ITGAM, EntrezGene, Bos taurus

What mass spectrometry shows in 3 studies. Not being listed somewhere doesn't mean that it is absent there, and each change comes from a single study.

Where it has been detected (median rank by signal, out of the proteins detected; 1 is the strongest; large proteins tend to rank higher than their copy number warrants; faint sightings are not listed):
  peripheral blood lymphocytes | no. 79 of 1900 (1 study)
  milk somatic cells | no. 140 of 1500 (1 study)
  arcuate nucleus | no. 2900 of 4300 (1 study)